## XP_003132744.2 – PEST proteolytic signal-containing nuclear protein in Sus scrofa

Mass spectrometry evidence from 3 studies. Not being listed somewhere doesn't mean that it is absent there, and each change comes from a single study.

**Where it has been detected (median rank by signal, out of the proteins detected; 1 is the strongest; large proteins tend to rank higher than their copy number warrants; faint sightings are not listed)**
* muscle satellite cells; no. 470 of 2700 (1 study)
* skeletal muscle (thigh); no. 1000 of 1700 (1 study)
* skeletal muscle; no. 1100 of 1800 (2 studies, 880 to 1300)
* skeletal muscle (upper arm); no. 1000 of 1600 (1 study)
* heart; no. 1100 of 1700 (1 study)